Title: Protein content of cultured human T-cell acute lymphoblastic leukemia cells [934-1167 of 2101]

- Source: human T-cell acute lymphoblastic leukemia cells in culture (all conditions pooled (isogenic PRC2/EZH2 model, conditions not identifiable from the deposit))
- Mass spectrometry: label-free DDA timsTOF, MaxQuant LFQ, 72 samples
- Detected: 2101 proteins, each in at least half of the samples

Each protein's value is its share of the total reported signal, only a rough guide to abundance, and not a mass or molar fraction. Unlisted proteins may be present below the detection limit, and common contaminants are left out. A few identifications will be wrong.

gene	description	abundance (%)	detected in
GRAP2	GRB2-related adapter protein 2	0.018	68/72
RFC5	Replication factor C subunit 5	0.018	72/72
SEC13	Protein SEC13 homolog	0.018	58/72
EIF5B	Eukaryotic translation initiation factor 5B	0.018	72/72
PMPCB	Mitochondrial-processing peptidase subunit beta	0.018	71/72
ATOX1	Copper transport protein ATOX1	0.018	71/72
PAK2	Serine/threonine-protein kinase PAK 2	0.018	72/72
PDHB	Pyruvate dehydrogenase E1 component subunit beta, mitochondrial	0.018	71/72
SRSF4	Serine/arginine-rich splicing factor 4	0.018	72/72
EIF3D	Eukaryotic translation initiation factor 3 subunit D	0.018	71/72
COPS5	COP9 signalosome complex subunit 5	0.018	70/72
PPHLN1	Periphilin-1	0.018	70/72
CUSTOS	Protein CUSTOS	0.018	65/72
PNP	Purine nucleoside phosphorylase	0.018	63/72
CNN2	Calponin-2	0.018	54/72
RAP1B/RAP1A/RAP1BL	Ras-related protein Rap-1b	0.018	69/72
CARHSP1	Calcium-regulated heat-stable protein 1	0.018	71/72
GTF2F1	General transcription factor IIF subunit 1	0.018	71/72
ESD	S-formylglutathione hydrolase	0.018	72/72
COPB2	Coatomer subunit beta'	0.018	71/72
HIRIP3	HIRA-interacting protein 3	0.018	59/72
PSMC5	26S proteasome regulatory subunit 8	0.018	66/72
GON7	EKC/KEOPS complex subunit GON7	0.017	69/72
HCLS1	Hematopoietic lineage cell-specific protein	0.017	72/72
ARPC2	Actin-related protein 2/3 complex subunit 2	0.017	72/72
EIF3E	Eukaryotic translation initiation factor 3 subunit E	0.017	67/72
RPS5	Small ribosomal subunit protein uS7	0.017	66/72
TOP2A	DNA topoisomerase 2-alpha	0.017	72/72
ASS1	Argininosuccinate synthase	0.017	70/72
EIF3I	Eukaryotic translation initiation factor 3 subunit I	0.017	65/72
LASP1	LIM and SH3 domain protein 1	0.017	71/72
EDC4	Enhancer of mRNA-decapping protein 4	0.017	71/72
PRKCB	Protein kinase C beta type	0.017	62/72
NFKB1	Nuclear factor NF-kappa-B p105 subunit	0.017	65/72
POLD2	DNA polymerase delta subunit 2	0.017	70/72
AP1G1	AP-1 complex subunit gamma-1	0.017	56/72
AHSA1	Activator of 90 kDa heat shock protein ATPase homolog 1	0.017	68/72
GAR1	H/ACA ribonucleoprotein complex subunit 1	0.017	55/72
DDX39A	ATP-dependent RNA helicase DDX39A	0.017	67/72
XPO1	Exportin-1	0.017	68/72
TOMM70	Mitochondrial import receptor subunit TOM70	0.017	57/72
DDX47	Probable ATP-dependent RNA helicase DDX47	0.017	64/72
PSMC2	26S proteasome regulatory subunit 7	0.017	67/72
CPNE3	Copine-3	0.017	72/72
NUCB2	Nucleobindin-2	0.017	71/72
RRP9	U3 small nucleolar RNA-interacting protein 2	0.017	65/72
U2SURP	U2 snRNP-associated SURP motif-containing protein	0.017	72/72
PES1	Pescadillo homolog	0.017	68/72
RAP1GDS1	Rap1 GTPase-GDP dissociation stimulator 1	0.017	70/72
GATD3	Glutamine amidotransferase-like class 1 domain-containing protein 3, mitochondrial	0.017	70/72
BUD31	Protein BUD31 homolog	0.017	61/72
UBAP2L	Ubiquitin-associated protein 2-like	0.017	71/72
GTF3C3	General transcription factor 3C polypeptide 3	0.016	64/72
ARMC1	Armadillo repeat-containing protein 1	0.016	67/72
SLC25A1	Tricarboxylate transport protein, mitochondrial	0.016	57/72
CCDC9	Coiled-coil domain-containing protein 9	0.016	66/72
API5	Apoptosis inhibitor 5	0.016	72/72
HADHB	Trifunctional enzyme subunit beta, mitochondrial	0.016	70/72
PUF60	Poly(U)-binding-splicing factor PUF60	0.016	66/72
SEPTIN9	Septin-9	0.016	72/72
IDH3B	Isocitrate dehydrogenase [NAD] subunit beta, mitochondrial	0.016	54/72
DCTN1	Dynactin subunit 1	0.016	68/72
YLPM1	YLP motif-containing protein 1	0.016	72/72
LCK	Tyrosine-protein kinase Lck	0.016	68/72
FAM136A	Protein FAM136A	0.016	72/72
BAZ1A	Bromodomain adjacent to zinc finger domain protein 1A	0.016	67/72
SMC2	Structural maintenance of chromosomes protein 2	0.016	71/72
PRDX4	Peroxiredoxin-4	0.016	54/72
TERF2IP	Telomeric repeat-binding factor 2-interacting protein 1	0.016	72/72
ARHGEF1	Rho guanine nucleotide exchange factor 1	0.016	67/72
SNRPGP15/SNRPG	Putative small nuclear ribonucleoprotein G-like protein 15	0.016	58/72
CDC37	Hsp90 co-chaperone Cdc37	0.016	71/72
CDK5RAP3	CDK5 regulatory subunit-associated protein 3	0.016	67/72
MAPK14	Mitogen-activated protein kinase 14	0.016	62/72
VPS26B	Vacuolar protein sorting-associated protein 26B	0.016	65/72
ENOPH1	Enolase-phosphatase E1	0.016	62/72
CCDC47	PAT complex subunit CCDC47	0.016	55/72
NT5DC1	5'-nucleotidase domain-containing protein 1	0.016	58/72
RPS27	Small ribosomal subunit protein eS27	0.016	70/72
RAB6A/RAB6B	Ras-related protein Rab-6A	0.016	60/72
PELP1	Proline-, glutamic acid- and leucine-rich protein 1	0.016	60/72
PXK	PX domain-containing protein kinase-like protein	0.016	65/72
THOC3	THO complex subunit 3	0.016	72/72
SMARCD2	SWI/SNF-related matrix-associated actin-dependent regulator of chromatin subfamily D member 2	0.016	70/72
UTP18	U3 small nucleolar RNA-associated protein 18 homolog	0.016	61/72
PMPCA	Mitochondrial-processing peptidase subunit alpha	0.016	71/72
ACADS	Short-chain specific acyl-CoA dehydrogenase, mitochondrial	0.016	68/72
SSBP1	Single-stranded DNA-binding protein, mitochondrial	0.016	53/72
PRPF4	U4/U6 small nuclear ribonucleoprotein Prp4	0.016	72/72
SEC11A	Signal peptidase complex catalytic subunit SEC11A	0.016	53/72
HADHA	Trifunctional enzyme subunit alpha, mitochondrial	0.016	68/72
HPF1	Histone PARylation factor 1	0.016	68/72
EFHD2	EF-hand domain-containing protein D2	0.016	69/72
STT3B	Dolichyl-diphosphooligosaccharide--protein glycosyltransferase subunit STT3B	0.016	55/72
PLPBP	Pyridoxal phosphate homeostasis protein	0.016	71/72
TM9SF3	Transmembrane 9 superfamily member 3	0.016	54/72
PDS5B	Sister chromatid cohesion protein PDS5 homolog B	0.015	68/72
PPP6R1	Serine/threonine-protein phosphatase 6 regulatory subunit 1	0.015	54/72
ATP5F1C	ATP synthase F(1) complex subunit gamma, mitochondrial	0.015	65/72
IDH3A	Isocitrate dehydrogenase [NAD] subunit alpha, mitochondrial	0.015	60/72
MIF	Macrophage migration inhibitory factor	0.015	42/72
KIF22	Kinesin-like protein KIF22	0.015	65/72
OXCT1	Succinyl-CoA:3-ketoacid coenzyme A transferase 1, mitochondrial	0.015	72/72
PTRH2	Peptidyl-tRNA hydrolase 2, mitochondrial	0.015	53/72
UBR5	E3 ubiquitin-protein ligase UBR5	0.015	65/72
DDRGK1	DDRGK domain-containing protein 1	0.015	61/72
SLC25A12	Electrogenic aspartate/glutamate antiporter SLC25A12, mitochondrial	0.015	55/72
BPNT1	3'(2'),5'-bisphosphate nucleotidase 1	0.015	59/72
DCPS	m7GpppX diphosphatase	0.015	58/72
PRPF6	Pre-mRNA-processing factor 6	0.015	69/72
PYCR2	Pyrroline-5-carboxylate reductase 2	0.015	71/72
ATP5PF	ATP synthase peripheral stalk subunit F6, mitochondrial	0.015	56/72
SCCPDH	Saccharopine dehydrogenase-like oxidoreductase	0.015	56/72
PSMD1	26S proteasome non-ATPase regulatory subunit 1	0.015	69/72
SNAP23	Synaptosomal-associated protein 23	0.015	63/72
PPIH	Peptidyl-prolyl cis-trans isomerase H	0.015	68/72
PRMT1	Protein arginine N-methyltransferase 1	0.015	59/72
SMC4	Structural maintenance of chromosomes protein 4	0.015	71/72
RIF1	Telomere-associated protein RIF1	0.015	61/72
GSPT1	Eukaryotic peptide chain release factor GTP-binding subunit ERF3A	0.015	61/72
BMS1	Ribosome biogenesis protein BMS1 homolog	0.015	62/72
ADD1	Alpha-adducin	0.015	68/72
TMEM43	Transmembrane protein 43	0.015	53/72
MYBBP1A	Myb-binding protein 1A	0.015	68/72
HPRT1	Hypoxanthine-guanine phosphoribosyltransferase	0.015	67/72
RPS25	Small ribosomal subunit protein eS25	0.015	68/72
PREP	Prolyl endopeptidase	0.015	70/72
DPP3	Dipeptidyl peptidase 3	0.015	66/72
NIPSNAP1	Protein NipSnap homolog 1	0.015	69/72
NARS1	Asparagine--tRNA ligase, cytoplasmic	0.015	71/72
PYCR1	Pyrroline-5-carboxylate reductase 1, mitochondrial	0.015	71/72
PROX1	Prospero homeobox protein 1	0.015	69/72
PSMC3	26S proteasome regulatory subunit 6A	0.015	70/72
ZFR	Zinc finger RNA-binding protein	0.015	72/72
LSS	Lanosterol synthase	0.015	68/72
CFAP20	Cilia- and flagella-associated protein 20	0.015	66/72
BUB3	Mitotic checkpoint protein BUB3	0.015	72/72
CIRBP	Cold-inducible RNA-binding protein	0.015	72/72
CHD5	Chromodomain-helicase-DNA-binding protein 5	0.015	62/72
WDR43	WD repeat-containing protein 43	0.015	56/72
TTC9C	Tetratricopeptide repeat protein 9C	0.015	70/72
MOV10	Helicase MOV-10	0.015	71/72
PQBP1	Polyglutamine-binding protein 1	0.015	57/72
CERS2	Ceramide synthase 2	0.014	52/72
SUMF2	Inactive C-alpha-formylglycine-generating enzyme 2	0.014	67/72
QDPR	Dihydropteridine reductase	0.014	71/72
EIF3B	Eukaryotic translation initiation factor 3 subunit B	0.014	72/72
TFB1M	Dimethyladenosine transferase 1, mitochondrial	0.014	61/72
ELMO1	Engulfment and cell motility protein 1	0.014	72/72
CD59	CD59 glycoprotein	0.014	56/72
NUP98	Nuclear pore complex protein Nup98-Nup96	0.014	63/72
RCN2	Reticulocalbin-2	0.014	66/72
HDLBP	Vigilin	0.014	70/72
TEX10	Testis-expressed protein 10	0.014	67/72
ELOC	Elongin-C	0.014	70/72
WBP11	WW domain-binding protein 11	0.014	70/72
DEF6	Differentially expressed in FDCP 6 homolog	0.014	68/72
SARS1	Serine--tRNA ligase, cytoplasmic	0.014	64/72
KIF5B	Kinesin-1 heavy chain	0.014	70/72
PTGES2	Prostaglandin E synthase 2	0.014	67/72
RPL14	Large ribosomal subunit protein eL14	0.014	61/72
TRNT1	CCA tRNA nucleotidyltransferase 1, mitochondrial	0.014	70/72
ACTL6A	Actin-like protein 6A	0.014	71/72
ADSL	Adenylosuccinate lyase	0.014	71/72
CKAP5	Cytoskeleton-associated protein 5	0.014	72/72
GEMIN5	Gem-associated protein 5	0.014	62/72
PCID2	PCI domain-containing protein 2	0.014	64/72
DNAJA2	DnaJ homolog subfamily A member 2	0.014	66/72
GTF2F2	General transcription factor IIF subunit 2	0.014	68/72
DBNL	Drebrin-like protein	0.014	70/72
ORC2	Origin recognition complex subunit 2	0.014	59/72
PPID	Peptidyl-prolyl cis-trans isomerase D	0.014	63/72
LGALS1	Galectin-1	0.014	41/72
NCBP1	Nuclear cap-binding protein subunit 1	0.014	72/72
CSTF1	Cleavage stimulation factor subunit 1	0.014	69/72
MRPS31	Small ribosomal subunit protein mS31	0.014	70/72
CYCS	Cytochrome c	0.014	58/72
SYNE2	Nesprin-2	0.014	58/72
RBM42	RNA-binding protein 42	0.014	63/72
CSRP1	Cysteine and glycine-rich protein 1	0.014	72/72
EPB41L2	Band 4.1-like protein 2	0.014	71/72
CCAR1	Cell division cycle and apoptosis regulator protein 1	0.013	56/72
ZC3H14	Zinc finger CCCH domain-containing protein 14	0.013	70/72
WDR70	WD repeat-containing protein 70	0.013	70/72
YBX3	Y-box-binding protein 3	0.013	69/72
CTCF	Transcriptional repressor CTCF	0.013	64/72
PSMC4	26S proteasome regulatory subunit 6B	0.013	67/72
MBD3	Methyl-CpG-binding domain protein 3	0.013	64/72
ATAD2	ATPase family AAA domain-containing protein 2	0.013	58/72
PTPN6	Tyrosine-protein phosphatase non-receptor type 6	0.013	70/72
MTHFD2	Bifunctional methylenetetrahydrofolate dehydrogenase/cyclohydrolase, mitochondrial	0.013	72/72
INTS1	Integrator complex subunit 1	0.013	66/72
RRP15	RRP15-like protein	0.013	66/72
HSD17B12	Very-long-chain 3-oxoacyl-CoA reductase	0.013	60/72
CPT1A	Carnitine O-palmitoyltransferase 1, liver isoform	0.013	50/72
EMD	Emerin	0.013	66/72
ACTR2	Actin-related protein 2	0.013	66/72
BICD1	Protein bicaudal D homolog 1	0.013	43/72
POLDIP3	Polymerase delta-interacting protein 3	0.013	70/72
PSAT1	Phosphoserine aminotransferase	0.013	68/72
HYPK	Huntingtin-interacting protein K	0.013	70/72
DYNLL2	Dynein light chain 2, cytoplasmic	0.013	62/72
CTDP1	RNA polymerase II subunit A C-terminal domain phosphatase	0.013	47/72
CSTF2T	Cleavage stimulation factor subunit 2 tau variant	0.013	67/72
PSMA4	Proteasome subunit alpha type-4	0.013	50/72
PPP2R2A	Serine/threonine-protein phosphatase 2A 55 kDa regulatory subunit B alpha isoform	0.013	67/72
NOC2L	Nucleolar complex protein 2 homolog	0.013	50/72
SLC25A10	Mitochondrial dicarboxylate carrier	0.013	54/72
RBM22	Pre-mRNA-splicing factor RBM22	0.013	67/72
PSMA7	Proteasome subunit alpha type-7	0.013	57/72
HNRNPLL	Heterogeneous nuclear ribonucleoprotein L-like	0.013	72/72
RANGAP1	Ran GTPase-activating protein 1	0.013	71/72
AIMP2	Aminoacyl tRNA synthase complex-interacting multifunctional protein 2	0.013	58/72
BCKDHB	2-oxoisovalerate dehydrogenase subunit beta, mitochondrial	0.013	62/72
AKR1A1	Aldo-keto reductase family 1 member A1	0.013	66/72
SLC27A2	Long-chain fatty acid transport protein 2	0.013	53/72
ATRX	Transcriptional regulator ATRX	0.013	54/72
HRAS/KRAS/NRAS	GTPase HRas	0.013	63/72
GGCT	Gamma-glutamylcyclotransferase	0.013	67/72
CCDC90B	Coiled-coil domain-containing protein 90B, mitochondrial	0.013	51/72
NSUN2	RNA cytosine C(5)-methyltransferase NSUN2	0.013	66/72
MRPS7	Small ribosomal subunit protein uS7m	0.013	68/72
PRPF38A	Pre-mRNA-splicing factor 38A	0.013	46/72
BCL11B	B-cell lymphoma/leukemia 11B	0.013	60/72
RTF1	RNA polymerase-associated protein RTF1 homolog	0.013	67/72
UBE2I	SUMO-conjugating enzyme UBC9	0.013	59/72
PDLIM1	PDZ and LIM domain protein 1	0.013	71/72
RBM15	RNA-binding protein 15	0.013	66/72
POGZ	Pogo transposable element with ZNF domain	0.013	55/72
MAP1A	Microtubule-associated protein 1A	0.013	68/72
TPX2	Targeting protein for Xklp2	0.013	71/72
AIMP1	Aminoacyl tRNA synthase complex-interacting multifunctional protein 1	0.013	72/72
TAP2	Antigen peptide transporter 2	0.013	53/72
CHD1L	Chromodomain-helicase-DNA-binding protein 1-like	0.013	64/72